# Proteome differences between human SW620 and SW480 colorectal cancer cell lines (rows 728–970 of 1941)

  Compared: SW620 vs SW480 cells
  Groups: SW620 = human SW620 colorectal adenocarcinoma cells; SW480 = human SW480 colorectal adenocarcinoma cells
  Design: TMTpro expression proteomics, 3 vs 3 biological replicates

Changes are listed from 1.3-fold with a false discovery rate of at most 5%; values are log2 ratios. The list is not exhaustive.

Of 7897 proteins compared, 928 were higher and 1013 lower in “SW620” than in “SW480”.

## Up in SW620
Spectrin beta chain, non-erythrocytic 2 (SPTBN2): +0.6; UV radiation resistance-associated gene protein (UVRAG): +0.6; Junctophilin-1 (JPH1): +0.6; Tyrosine-protein kinase Lyn (LYN): +0.6; Testin (TES): +0.6; CAP-Gly domain-containing linker protein 2 (CLIP2): +0.6; LIM domain only protein 7 (LMO7): +0.6; UPF0696 protein C11orf68 (C11orf68): +0.6; CD109 antigen (CD109): +0.6; 6-pyruvoyl tetrahydrobiopterin synthase (PTS): +0.6; Serine-protein kinase ATM (ATM): +0.6; Class A basic helix-loop-helix protein 15 (BHLHA15): +0.6; Biotin--protein ligase (HLCS): +0.6; Cyclic AMP-dependent transcription factor ATF-1 (ATF1): +0.6; 3-mercaptopyruvate sulfurtransferase (MPST): +0.6; Echinoderm microtubule-associated protein-like 3 (EML3): +0.6; R3H domain-containing protein 4 (R3HDM4): +0.6; Glycogen phosphorylase, brain form (PYGB): +0.6; Ubiquitin-like protein ISG15 (ISG15): +0.6; DNA-binding protein inhibitor ID-1 (ID1): +0.6; Lysosomal alpha-glucosidase (GAA): +0.6; FH1/FH2 domain-containing protein 1 (FHOD1): +0.6; DAZ-associated protein 1 (DAZAP1): +0.6; CYFIP-related Rac1 interactor B (CYRIB): +0.6; COX assembly mitochondrial protein homolog (CMC1): +0.6.
Hepatocyte nuclear factor 4-alpha (HNF4A): +0.6; Histone H1.10 (H1-10): +0.6; Uridine phosphorylase 1 (UPP1): +0.6; NADH dehydrogenase [ubiquinone] 1 alpha subcomplex subunit 5 (NDUFA5): +0.6; Ubiquitin carboxyl-terminal hydrolase MINDY-1 (MINDY1): +0.6; Equilibrative nucleobase transporter 1 (SLC43A3): +0.6; Gasdermin-D (GSDMD): +0.6; Survival motor neuron protein (SMN1): +0.6; S-methyl-5'-thioadenosine phosphorylase (MTAP): +0.6; Acyl-CoA dehydrogenase family member 10 (ACAD10): +0.6; NADH dehydrogenase (ubiquinone) complex I, assembly factor 6 (NDUFAF6): +0.6; Rho family-interacting cell polarization regulator 1 (RIPOR1): +0.6; Histone H2B type 2-F (H2BC18): +0.6; Protein SERAC1 (SERAC1): +0.6; Protein O-glucosyltransferase 2 (POGLUT2): +0.6; Arginyl-tRNA--protein transferase 1 (ATE1): +0.6; AP-3 complex subunit delta-1 (AP3D1): +0.6; Acyl-coenzyme A thioesterase 1 (ACOT1): +0.6; Putative protein-lysine deacylase ABHD14B (ABHD14B): +0.6; Dimethyladenosine transferase 1, mitochondrial (TFB1M): +0.6; Phosphorylase b kinase regulatory subunit beta (PHKB): +0.6; Translocon-associated protein subunit alpha (SSR1): +0.6; Anoctamin-6 (ANO6): +0.6; Nuclear body protein SP140-like protein (SP140L): +0.6; Pleckstrin homology-like domain family A member 2 (PHLDA2): +0.6.
Kinesin-like protein KIF3C (KIF3C): +0.6; Histone H1.2 (H1-2): +0.6; NADH dehydrogenase [ubiquinone] iron-sulfur protein 6, mitochondrial (NDUFS6): +0.6; Microtubule cross-linking factor 1 (MTCL1): +0.6; Asparagine synthetase [glutamine-hydrolyzing] (ASNS): +0.6; Ribosomal protein S6 kinase alpha-3 (RPS6KA3): +0.6; Protein 4.1 (EPB41): +0.6; G-protein coupled receptor-associated protein LMBRD2 (LMBRD2): +0.6; Small ribosomal subunit protein mS33 (MRPS33): +0.6; AT-rich interactive domain-containing protein 3A (ARID3A): +0.6; Sec1 family domain-containing protein 1 (SCFD1): +0.6; DnaJ homolog subfamily C member 21 (DNAJC21): +0.6; SHC-transforming protein 1 (SHC1): +0.6; Helicase MOV-10 (MOV10): +0.6; AMSH-like protease (STAMBPL1): +0.6; Inosine triphosphate pyrophosphatase (ITPA): +0.6; NEDD4-binding protein 1 (N4BP1): +0.6; Filamin-binding LIM protein 1 (FBLIM1): +0.6; Inorganic pyrophosphatase (PPA1): +0.6; RanBP-type and C3HC4-type zinc finger-containing protein 1 (RBCK1): +0.6; Vimentin (VIM): +0.6; tRNA (guanosine(18)-2'-O)-methyltransferase TARBP1 (TARBP1): +0.6; NADH-ubiquinone oxidoreductase 75 kDa subunit, mitochondrial (NDUFS1): +0.6; Pantothenate kinase 1 (PANK1): +0.6; Epidermal growth factor receptor kinase substrate 8 (EPS8): +0.6.
ATP-dependent RNA helicase DDX42 (DDX42): +0.6; Cullin-4A (CUL4A): +0.6; Nuclear autoantigen Sp-100 (SP100): +0.6; Myeloid differentiation primary response protein MyD88 (MYD88): +0.6; Pyruvate dehydrogenase phosphatase regulatory subunit, mitochondrial (PDPR): +0.6; Required for meiotic nuclear division protein 1 homolog (RMND1): +0.6; Heterogeneous nuclear ribonucleoprotein R (HNRNPR): +0.6; Rho GDP-dissociation inhibitor 1 (ARHGDIA): +0.6; Pleckstrin homology domain-containing family A member 7 (PLEKHA7): +0.6; 5-cytosine rRNA methyltransferase NSUN4 (NSUN4): +0.6; OCIA domain-containing protein 2 (OCIAD2): +0.6; Poly(ADP-ribose) glycohydrolase (PARG): +0.6; Glycogen phosphorylase, liver form (PYGL): +0.6; Propionyl-CoA carboxylase alpha chain, mitochondrial (PCCA): +0.6; High mobility group nucleosome-binding domain-containing protein 4 (HMGN4): +0.6; Choline-phosphate cytidylyltransferase A (PCYT1A): +0.6; E3 ubiquitin-protein ligase UBR1 (UBR1): +0.6; Caspase recruitment domain-containing protein 10 (CARD10): +0.6; Inositol 1,4,5-trisphosphate-gated calcium channel ITPR3 (ITPR3): +0.6; Tryptophan--tRNA ligase, mitochondrial (WARS2): +0.6; Disabled homolog 2 (DAB2): +0.6; Threonine--tRNA ligase 1, cytoplasmic (TARS1): +0.6; Nuclear pore membrane glycoprotein 210 (NUP210): +0.6; RNA N(6)-adenosine-methyltransferase METTL16 (METTL16): +0.6; Tether containing UBX domain for GLUT4 (ASPSCR1): +0.6.
Polyprenol dehydrogenase (DHRSX): +0.6; NADH dehydrogenase [ubiquinone] iron-sulfur protein 2, mitochondrial (NDUFS2): +0.6; Ubiquitin-like modifier-activating enzyme 6 (UBA6): +0.6; Proline-serine-threonine phosphatase-interacting protein 2 (PSTPIP2): +0.6; Constitutive coactivator of PPAR-gamma-like protein 1 (FAM120A): +0.6; Elongation factor 1-alpha 2 (EEF1A2): +0.6; Aldehyde dehydrogenase, dimeric NADP-preferring (ALDH3A1): +0.6; Molybdenum cofactor sulfurase (MOCOS): +0.6; Poly(A) RNA polymerase GLD2 (TENT2): +0.6; Glutathione hydrolase 7 (GGT7): +0.6; Very long-chain specific acyl-CoA dehydrogenase, mitochondrial (ACADVL): +0.6; Coiled-coil domain-containing protein 14 (CCDC14): +0.6; Protein transport protein Sec24C (SEC24C): +0.6; TBC1 domain family member 23 (TBC1D23): +0.6; Ras-related C3 botulinum toxin substrate 3 (RAC3): +0.6; Proteasome subunit beta type-10 (PSMB10): +0.6; Mitochondrial genome maintenance exonuclease 1 (MGME1): +0.6; E3 ubiquitin-protein ligase TRIM47 (TRIM47): +0.6; Inactive rhomboid protein 2 (RHBDF2): +0.6; NADH dehydrogenase [ubiquinone] iron-sulfur protein 8, mitochondrial (NDUFS8): +0.6; Nucleolar complex protein 3 homolog (NOC3L): +0.6; Histone H4 (H4C1): +0.6.

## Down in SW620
Mitochondrial amidoxime-reducing component 1 (MTARC1): -0.7; Protein Mis18-beta (OIP5): -0.7; G2/mitotic-specific cyclin-B2 (CCNB2): -0.7; Proline-rich protein 11 (PRR11): -0.7; All-trans retinoic acid-induced differentiation factor (ATRAID): -0.7; Leucine repeat adapter protein 25 (FAM89B): -0.7; Coiled-coil domain-containing protein 9 (CCDC9): -0.7; Cytochrome b5 (CYB5A): -0.7.
ADP-ribosylation factor-like protein 6-interacting protein 1 (ARL6IP1): -0.7; TGF-beta receptor type-1 (TGFBR1): -0.7; Lipid droplet-regulating VLDL assembly factor AUP1 (AUP1): -0.7; Neurogenic locus notch homolog protein 1 (NOTCH1): -0.7; Protein S100-A2 (S100A2): -0.7; Homeobox protein Hox-A7 (HOXA7): -0.7; Galectin-related protein (LGALSL): -0.7; NEDD8-conjugating enzyme Ubc12 (UBE2M): -0.7.
Neuronal-specific septin-3 (SEPTIN3): -0.7; Ribonucleoside-diphosphate reductase subunit M2 (RRM2): -0.7; Rab11 family-interacting protein 2 (RAB11FIP2): -0.7; Interferon regulatory factor 6 (IRF6): -0.7; Heat shock 70 kDa protein 12A (HSPA12A): -0.7; Atlastin-2 (ATL2): -0.7; Insulin-like growth factor-binding protein-like 1 (IGFBPL1): -0.7; Endophilin-A2 (SH3GL1): -0.7.
Rho GTPase-activating protein 35 (ARHGAP35): -0.7; Protein regulator of cytokinesis 1 (PRC1): -0.7; STARD3 N-terminal-like protein (STARD3NL): -0.7; Oxidized purine nucleoside triphosphate hydrolase (NUDT1): -0.7; Mitofusin-2 (MFN2): -0.7; Transmembrane 9 superfamily member 4 (TM9SF4): -0.7; Cathepsin D (CTSD): -0.7; DNA ligase 1 (LIG1): -0.6.
Zinc finger protein 30 homolog (ZFP30): -0.6; [Pyruvate dehydrogenase (acetyl-transferring)] kinase isozyme 2, mitochondrial (PDK2): -0.6; Zinc transporter ZIP10 (SLC39A10): -0.6; Threonine--tRNA ligase 2, cytoplasmic (TARS3): -0.6; StAR-related lipid transfer protein 4 (STARD4): -0.6; Estrogen-related receptor gamma (ESRRG): -0.6; Polyadenylate-binding protein-interacting protein 2 (PAIP2): -0.6; Serine/threonine-protein phosphatase 5 (PPP5C): -0.6.
Ras GTPase-activating-like protein IQGAP3 (IQGAP3): -0.6; Sodium- and chloride-dependent taurine transporter (SLC6A6): -0.6; Peroxiredoxin-like 2A (PRXL2A): -0.6; COMM domain-containing protein 6 (COMMD6): -0.6; Geminin (GMNN): -0.6; Suppressor of tumorigenicity 14 protein (ST14): -0.6; Protein Niban 1 (NIBAN1): -0.6; F-box only protein 38 (FBXO38): -0.6.
Procollagen-lysine,2-oxoglutarate 5-dioxygenase 1 (PLOD1): -0.6; Geranylgeranyl transferase type-2 subunit beta (RABGGTB): -0.6; Lysophosphatidylcholine acyltransferase 1 (LPCAT1): -0.6; Acetyl-CoA acetyltransferase, cytosolic (ACAT2): -0.6; D-dopachrome decarboxylase (DDT): -0.6; Peroxisomal carnitine O-octanoyltransferase (CROT): -0.6; VPS35 endosomal protein-sorting factor-like (VPS35L): -0.6; BET1 homolog (BET1): -0.6.
Cyclin-dependent kinase inhibitor 1C (CDKN1C): -0.6; Myosin-4 (MYH4): -0.6; 7-dehydrocholesterol reductase (DHCR7): -0.6; Single-stranded DNA-binding protein 4 (SSBP4): -0.6; Transcription factor IIIB 90 kDa subunit (BRF1): -0.6; Interleukin-1 receptor-associated kinase 1 (IRAK1): -0.6; CUGBP Elav-like family member 2 (CELF2): -0.6; Large neutral amino acids transporter small subunit 4 (SLC43A2): -0.6.
Coiled-coil domain-containing protein 124 (CCDC124): -0.6; Coiled-coil domain-containing protein 126 (CCDC126): -0.6; AP-1 complex subunit gamma-like 2 (AP1G2): -0.6; Mitogen-activated protein kinase 9 (MAPK9): -0.6; Cyclin-A2 (CCNA2): -0.6; Adaptin ear-binding coat-associated protein 1 (NECAP1): -0.6; Chromobox protein homolog 3 (CBX3): -0.6; COMM domain-containing protein 9 (COMMD9): -0.6.
Cytosolic acyl coenzyme A thioester hydrolase (ACOT7): -0.6; Protein FAM98A (FAM98A): -0.6; Nuclear receptor-binding protein (NRBP1): -0.6; Lymphoid-specific helicase (HELLS): -0.6; Heat shock cognate 71 kDa protein (HSPA8): -0.6; Retinol-binding protein 1 (RBP1): -0.6; N-alpha-acetyltransferase 15, NatA auxiliary subunit (NAA15): -0.6; Trophoblast glycoprotein (TPBG): -0.6.
Uncharacterized protein C6orf132 (C6orf132): -0.6; eIF5-mimic protein 2 (BZW1): -0.6; Probable ATP-dependent RNA helicase DDX56 (DDX56): -0.6; Tetratricopeptide repeat protein 9A (TTC9): -0.6; Nonsense-mediated mRNA decay factor SMG9 (SMG9): -0.6; Rho GTPase-activating protein 7 (DLC1): -0.6; Transmembrane protein 179B (TMEM179B): -0.6; Serpin B8 (SERPINB8): -0.6.
Transcriptional regulator protein Pur-beta (PURB): -0.6; HLA class I histocompatibility antigen, B alpha chain (HLA-B): -0.6; tRNA methyltransferase 10 homolog A (TRMT10A): -0.6; Galactose mutarotase (GALM): -0.6; DnaJ homolog subfamily A member 4 (DNAJA4): -0.6; Integral membrane protein 2B (ITM2B): -0.6; Protein ARV1 (ARV1): -0.6; Methylosome subunit pICln (CLNS1A): -0.6.
Dimethyladenosine transferase 2, mitochondrial (TFB2M): -0.6; Nicotinamide phosphoribosyltransferase (NAMPT): -0.6; Securin (PTTG1): -0.6; Tudor-interacting repair regulator protein (NUDT16L1): -0.6; Kinetochore protein Nuf2 (NUF2): -0.6; Ski-like protein (SKIL): -0.6; Granule associated Rac and RHOG effector protein 1 (GARRE1): -0.6; 18S rRNA (guanine-N(7))-methyltransferase (BUD23): -0.6.
Signal peptide peptidase (HM13): -0.6; Serine/threonine-protein kinase LATS1 (LATS1): -0.6; DDB1- and CUL4-associated factor 15 (DCAF15): -0.6; Kinetochore protein Spc24 (SPC24): -0.6; Protein LTV1 homolog (LTV1): -0.6; Kinesin-like protein KIF2C (KIF2C): -0.6; DNA repair protein XRCC1 (XRCC1): -0.6; RNA-binding protein PNO1 (PNO1): -0.6.
Striatin-4 (STRN4): -0.6; Centrosomal protein of 72 kDa (CEP72): -0.6; Integrin beta-1-binding protein 1 (ITGB1BP1): -0.6; G2 and S phase-expressed protein 1 (GTSE1): -0.6; Inosine-5'-monophosphate dehydrogenase 1 (IMPDH1): -0.6; PRELI domain containing protein 3B (PRELID3B): -0.6; Islet cell autoantigen 1 (ICA1): -0.6; Double-stranded RNA-binding protein Staufen homolog 1 (STAU1): -0.6.
Eukaryotic translation initiation factor 4E transporter (EIF4ENIF1): -0.6.